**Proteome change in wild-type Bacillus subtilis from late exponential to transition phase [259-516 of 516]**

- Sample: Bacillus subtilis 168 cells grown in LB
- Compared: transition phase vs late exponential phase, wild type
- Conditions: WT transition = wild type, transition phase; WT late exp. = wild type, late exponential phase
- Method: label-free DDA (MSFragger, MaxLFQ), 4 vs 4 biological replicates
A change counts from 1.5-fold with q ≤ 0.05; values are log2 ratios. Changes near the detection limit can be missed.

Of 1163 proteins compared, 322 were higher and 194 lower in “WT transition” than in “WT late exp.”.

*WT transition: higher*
gene	protein name	log2 fold change
yfhB	Uncharacterized isomerase YfhB	+1.5
yfmT	Benzaldehyde dehydrogenase YfmT	+1.4
hemE	Uroporphyrinogen decarboxylase	+1.4
yxjG	Uncharacterized protein YxjG	+1.4
resE	Sensor histidine kinase ResE	+1.4
cspD	Cold shock protein CspD	+1.4
glpX	Fructose-1,6-bisphosphatase class 2	+1.4
phoR	Alkaline phosphatase synthesis sensor protein PhoR	+1.4
galM	Aldose 1-epimerase	+1.4
srfAD	Surfactin synthase thioesterase subunit	+1.4
bacG	NADPH-dependent reductase BacG	+1.4
ndk	Nucleoside diphosphate kinase	+1.4
ydhE	Uncharacterized UDP-glucosyltransferase YdhE	+1.4
ycgT	Ferredoxin--NADP reductase 1	+1.4
sucC	Succinate--CoA ligase [ADP-forming] subunit beta	+1.4
sunI	Sublancin immunity protein SunI	+1.3
yxjH	Uncharacterized protein YxjH	+1.3
rbsK	Ribokinase	+1.3
ybyB	Uncharacterized protein YbyB	+1.3
yhfE	Putative aminopeptidase YhfE	+1.3
hmoB	Heme-degrading monooxygenase HmoB	+1.3
yfmS	Putative sensory transducer protein YfmS	+1.3
mdh	Malate dehydrogenase	+1.3
iolJ	6-phospho-5-dehydro-2-deoxy-D-gluconate aldolase	+1.3
cysJ	Sulfite reductase [NADPH] flavoprotein alpha-component	+1.3
pksS	Polyketide biosynthesis cytochrome P450 PksS	+1.3
pcp	Pyrrolidone-carboxylate peptidase	+1.3
hfq	RNA-binding protein Hfq	+1.3
yxbD	Uncharacterized protein YxbD	+1.3
yisK	Oxaloacetate tautomerase YisK	+1.2
iolA	Malonate-semialdehyde dehydrogenase	+1.2
oppB	Oligopeptide transport system permease protein OppB	+1.2
gltA	Glutamate synthase [NADPH] large chain	+1.2
sucD	Succinate--CoA ligase [ADP-forming] subunit alpha	+1.2
iolE	Inosose dehydratase	+1.2
crh	HPr-like protein Crh	+1.2
icd	Isocitrate dehydrogenase [NADP]	+1.2
bdbA	SPbeta prophage-derived disulfide bond formation protein A	+1.2
kduI	4-deoxy-L-threo-5-hexosulose-uronate ketol-isomerase	+1.2
metI	Cystathionine gamma-synthase/O-acetylhomoserine (thiol)-lyase	+1.2
artP	Arginine-binding extracellular protein ArtP	+1.2
katA	Vegetative catalase	+1.2
hemL	Glutamate-1-semialdehyde 2,1-aminomutase	+1.2
clpE	ATP-dependent Clp protease ATP-binding subunit ClpE	+1.2
spoIIAA	Anti-sigma F factor antagonist	+1.2
cpfC	Coproporphyrin III ferrochelatase	+1.2
rbsA	Ribose import ATP-binding protein RbsA	+1.2
pnbA	Para-nitrobenzyl esterase	+1.2
ctc	General stress protein Ctc	+1.2
yqhT	Uncharacterized peptidase YqhT	+1.2
oppD	Oligopeptide transport ATP-binding protein OppD	+1.2
ahpF	NADH dehydrogenase	+1.1
yvdT	Uncharacterized HTH-type transcriptional regulator YvdT	+1.1
ydjE	Uncharacterized sugar kinase YdjE	+1.1
ylbP	Uncharacterized N-acetyltransferase YlbP	+1.1
ycsN	Uncharacterized oxidoreductase YcsN	+1.1
metC	Cystathionine beta-lyase MetC	+1.1
citB	Aconitate hydratase A	+1.1
ycdF	Glucose 1-dehydrogenase 2	+1.1
lytB	Amidase enhancer	+1.1
ald	Alanine dehydrogenase	+1.1
galT	Galactose-1-phosphate uridylyltransferase	+1.1
ytxG	UPF0478 protein YtxG	+1.1
motA	Motility protein A	+1.1
motB	Motility protein B	+1.1
ydbM	Putative acyl-CoA dehydrogenase YdbM	+1.1
cgoX	Coproporphyrinogen III oxidase	+1.1
cheV	Chemotaxis protein CheV	+1.1
ymcA	Uncharacterized protein YmcA	+1.1
purM	Phosphoribosylformylglycinamidine cyclo-ligase	+1.1
rpmE2	Large ribosomal subunit protein bL31B	+1.1
ykoM	Uncharacterized HTH-type transcriptional regulator YkoM	+1.1
yhcX	Probable hydrolase YhcX	+1.1
cysC	Probable adenylyl-sulfate kinase	+1.1
cheY	Chemotaxis protein CheY	+1.0
ywrF	Uncharacterized protein YwrF	+1.0
hemB	Delta-aminolevulinic acid dehydratase	+1.0
ribH	6,7-dimethyl-8-ribityllumazine synthase	+1.0
spoVS	Stage V sporulation protein S	+1.0
yxeB	Iron(3+)-hydroxamate-binding protein YxeB	+1.0
katE	Catalase-2	+1.0
yuaE	Uncharacterized protein YuaE	+1.0
yclJ	Uncharacterized transcriptional regulatory protein YclJ	+1.0
purH	Bifunctional purine biosynthesis protein PurH	+1.0
clpC	Negative regulator of genetic competence ClpC/MecB	+1.0
brxC	Monothiol bacilliredoxin BrxC	+1.0
gltB	Glutamate synthase [NADPH] small chain	+1.0
ahpC	Alkyl hydroperoxide reductase C	+1.0
sat	Sulfate adenylyltransferase	+1.0
cheW	Chemotaxis protein CheW	+1.0
hutI	Imidazolonepropionase	+1.0
rbsC	Ribose import permease protein RbsC	+1.0
sunS	SPbeta prophage-derived glycosyltransferase SunS	+0.9
rsbRD	RsbT co-antagonist protein RsbRD	+0.9
iolC	5-dehydro-2-deoxygluconokinase	+0.9
ysdB	Sigma-w pathway protein YsdB	+0.9
cheA	Chemotaxis protein CheA	+0.9
ykuI	Uncharacterized EAL-domain containing protein YkuI	+0.9
hpr	DNA-binding transcriptional repressor ScoC	+0.9
bdbD	Disulfide bond formation protein D	+0.9
yhaH	Uncharacterized membrane protein YhaH	+0.9
purE	N5-carboxyaminoimidazole ribonucleotide mutase	+0.9
fliM	Flagellar motor switch protein FliM	+0.9
cysK	Cysteine synthase	+0.9
yqkF	Uncharacterized oxidoreductase YqkF	+0.8
galK	Galactokinase	+0.8
darA	Cyclic di-AMP receptor A	+0.8
rsbX	Phosphoserine phosphatase RsbX	+0.8
mcpB	Methyl-accepting chemotaxis protein McpB	+0.8
ydaF	Putative ribosomal N-acetyltransferase YdaF	+0.8
azr	FMN-dependent NADPH-azoreductase	+0.8
srfAB	Surfactin synthase subunit 2	+0.8
mcsB	Protein-arginine kinase	+0.8
ygxA	Uncharacterized protein YgxA	+0.8
clpY	ATP-dependent protease ATPase subunit ClpY	+0.8
nagB	Glucosamine-6-phosphate deaminase 1	+0.8
rsbV	Anti-sigma-B factor antagonist	+0.8
mcpA	Methyl-accepting chemotaxis protein McpA	+0.8
pncA	Uncharacterized isochorismatase family protein PncA	+0.8
srfAC	Surfactin synthase subunit 3	+0.8
qoxA	Quinol oxidase subunit 2	+0.8
ylxF	FlaA locus 22.9 kDa protein	+0.8
hemAT	Heme-based aerotactic transducer HemAT	+0.7
htrB	Serine protease Do-like HtrB	+0.7
purC	Phosphoribosylaminoimidazole-succinocarboxamide synthase	+0.7
spo0A	Stage 0 sporulation protein A	+0.7
msrA	Peptide methionine sulfoxide reductase MsrA	+0.7
pepF	Oligopeptidase PepF	+0.7
ycsA	Probable tartrate dehydrogenase/decarboxylase	+0.7
ykqA	Putative gamma-glutamylcyclotransferase YkqA	+0.7
pxpA	5-oxoprolinase subunit A	+0.7
tlpC	Methyl-accepting chemotaxis protein TlpC	+0.7
pgl	6-phosphogluconolactonase	+0.7
purL	Phosphoribosylformylglycinamidine synthase subunit PurL	+0.7
sigB	RNA polymerase sigma-B factor	+0.7
iolS	Aldo-keto reductase IolS	+0.7
purD	Phosphoribosylamine--glycine ligase	+0.7
ytpP	Thioredoxin-like protein YtpP	+0.7
msmX	Oligosaccharides import ATP-binding protein MsmX	+0.7
pepT	Peptidase T	+0.7
yvyF	Uncharacterized protein YvyF	+0.7
ypfD	Small ribosomal subunit protein bS1 homolog	+0.7
purS	Phosphoribosylformylglycinamidine synthase subunit PurS	+0.7
mtnA	Methylthioribose-1-phosphate isomerase	+0.7
hmoA	Heme-degrading monooxygenase HmoA	+0.7
ilvD	Dihydroxy-acid dehydratase	+0.7
ysnB	Probable metallophosphoesterase YsnB	+0.7
ogt	Methylated-DNA--protein-cysteine methyltransferase, constitutive	+0.7
atpF	ATP synthase subunit b	+0.7
namA	NADPH dehydrogenase	+0.7
pdp	Pyrimidine-nucleoside phosphorylase	+0.7
htpG	Chaperone protein HtpG	+0.7
flgG	Flagellar basal-body rod protein FlgG	+0.6
yetH	Uncharacterized protein YetH	+0.6
ilvC	Ketol-acid reductoisomerase (NADP(+))	+0.6
azoR2	FMN-dependent NADH:quinone oxidoreductase 2	+0.6
qoxB	Quinol oxidase subunit 1	+0.6
yvbK	Uncharacterized N-acetyltransferase YvbK	+0.6
ykuM	Uncharacterized HTH-type transcriptional regulator YkuM	+0.6
yaaN	Uncharacterized protein YaaN	+0.6
yopQ	SPbeta prophage-derived uncharacterized protein YopQ	+0.6
yvyI	Putative mannose-6-phosphate isomerase YvyI	+0.6
gabD	Succinate-semialdehyde dehydrogenase [NADP(+)]	+0.6
purQ	Phosphoribosylformylglycinamidine synthase subunit PurQ	+0.6
rsbW	Serine-protein kinase RsbW	+0.6
fumC	Fumarate hydratase class II	+0.6
lytC	N-acetylmuramoyl-L-alanine amidase LytC	+0.6
katX	Catalase X	+0.6
acpA	Acyl carrier protein	+0.6
divIVA	Septum site-determining protein DivIVA	+0.6
bsaA	Glutathione peroxidase homolog BsaA	+0.6
odhB	Dihydrolipoyllysine-residue succinyltransferase component of 2-oxoglutarate dehydrogenase complex	+0.6
glcK	Glucokinase	+0.6
sirB	Sirohydrochlorin ferrochelatase	+0.6
fhuD	Iron(3+)-hydroxamate-binding protein FhuD	+0.6
cysH	Adenosine 5'-phosphosulfate reductase 1	+0.6
msrB	Peptide methionine sulfoxide reductase MsrB	+0.6
ytjP	Putative dipeptidase YtjP	+0.6
yvcT	Probable 2-ketogluconate reductase	+0.6
trxA	Thioredoxin	+0.6

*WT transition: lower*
symbol	name	log2 fold change
nrdE	Ribonucleoside-diphosphate reductase subunit alpha	-0.8
ytrE	ABC transporter ATP-binding protein YtrE	-0.8
bipA	Large ribosomal subunit assembly factor BipA	-0.8
cshB	DEAD-box ATP-dependent RNA helicase CshB	-0.8
ychF	Ribosome-binding ATPase YchF	-0.8
glpD	Aerobic glycerol-3-phosphate dehydrogenase	-0.8
ylyB	Uncharacterized RNA pseudouridine synthase YlyB	-0.8
tagF	Teichoic acid poly(glycerol phosphate) polymerase	-0.8
rplJ	Large ribosomal subunit protein uL10	-0.8
trmB	tRNA (guanine-N(7)-)-methyltransferase	-0.8
abrB	Transition state regulatory protein AbrB	-0.8
yqzD	Uncharacterized protein YqzD	-0.8
misCA	Membrane protein insertase MisCA	-0.8
rpsF	Small ribosomal subunit protein bS6	-0.7
yneF	UPF0154 protein YneF	-0.7
mbl	Cell shape-determining protein Mbl	-0.7
yabR	Uncharacterized protein YabR	-0.7
panC	Pantothenate synthetase	-0.7
yoxD	Uncharacterized oxidoreductase YoxD	-0.7
pcrA	ATP-dependent DNA helicase PcrA	-0.7
dnaJ	Chaperone protein DnaJ	-0.7
asnB	Asparagine synthetase [glutamine-hydrolyzing] 1	-0.7
trmR	tRNA 5-hydroxyuridine methyltransferase	-0.7
prs	Ribose-phosphate pyrophosphokinase	-0.7
murB	UDP-N-acetylenolpyruvoylglucosamine reductase	-0.7
mnmG	tRNA uridine 5-carboxymethylaminomethyl modification enzyme MnmG	-0.7
folE	GTP cyclohydrolase 1	-0.7
ypsC	Putative RNA methyltransferase YpsC	-0.7
aroA	3-phosphoshikimate 1-carboxyvinyltransferase	-0.7
ackA	Acetate kinase	-0.7
murG	UDP-N-acetylglucosamine--N-acetylmuramyl-(pentapeptide) pyrophosphoryl-undecaprenol N-acetylglucosamine transferase	-0.7
glmS	Glutamine--fructose-6-phosphate aminotransferase [isomerizing]	-0.7
abh	Putative transition state regulator Abh	-0.7
ytxK	Uncharacterized protein YtxK	-0.7
rplL	Large ribosomal subunit protein bL12	-0.7
eno	Enolase	-0.7
trmK	tRNA (adenine(22)-N(1))-methyltransferase	-0.7
gapA	Glyceraldehyde-3-phosphate dehydrogenase 1	-0.7
ndoAI	Antitoxin EndoAI	-0.7
mleA	NAD-dependent malic enzyme 1	-0.7
dxs	1-deoxy-D-xylulose-5-phosphate synthase	-0.7
ypuA	Uncharacterized protein YpuA	-0.7
pta	Phosphate acetyltransferase	-0.7
ydiR	Type II restriction enzyme BsuMI component YdiR	-0.7
engB	Probable GTP-binding protein EngB	-0.6
murC	UDP-N-acetylmuramate--L-alanine ligase	-0.6
ydbJ	Uncharacterized ABC transporter ATP-binding protein YdbJ	-0.6
murD	UDP-N-acetylmuramoylalanine--D-glutamate ligase	-0.6
pyrH	Uridylate kinase	-0.6
ydeM	Uncharacterized protein YdeM	-0.6
glmU	Bifunctional protein GlmU	-0.6
ftsE	Cell division ATP-binding protein FtsE	-0.6
fusA	Elongation factor G	-0.6
rbgA	Ribosome biogenesis GTPase A	-0.6
tcyA	L-cystine-binding protein TcyA	-0.6
guaA	GMP synthase [glutamine-hydrolyzing]	-0.6
plsC	1-acyl-sn-glycerol-3-phosphate acyltransferase	-0.6
yslB	Uncharacterized protein YslB	-0.6
dnaK	Chaperone protein DnaK	-0.6
sftA	DNA translocase SftA	-0.6
yjoB	Uncharacterized ATPase YjoB	-0.6
ytkD	Putative 8-oxo-dGTP diphosphatase YtkD	-0.6
mreB	Cell shape-determining protein MreB	-0.6
bglA	Aryl-phospho-beta-D-glucosidase BglA	-0.6
khpB	RNA-binding protein KhpB	-0.6
yhdL	Probable anti-sigma-M factor YhdL	-0.6
valS	Valine--tRNA ligase	-0.6
yrhE	Putative formate dehydrogenase YrhE	-0.6
mhqR	HTH-type transcriptional regulator MhqR	-0.6
yacO	Putative TrmH family tRNA/rRNA methyltransferase YacO	-0.6
yqhL	Uncharacterized protein YqhL	-0.6
rpsO	Small ribosomal subunit protein uS15	-0.6
rnc	Ribonuclease 3	-0.6
tagV	Polyisoprenyl-teichoic acid--peptidoglycan teichoic acid transferase TagV	-0.6
yxaF	Uncharacterized HTH-type transcriptional regulator YxaF	-0.6
ymxG	Uncharacterized zinc protease YmxG	-0.6
ftsX	Cell division protein FtsX	-0.6
trmD	tRNA (guanine-N(1)-)-methyltransferase	-0.6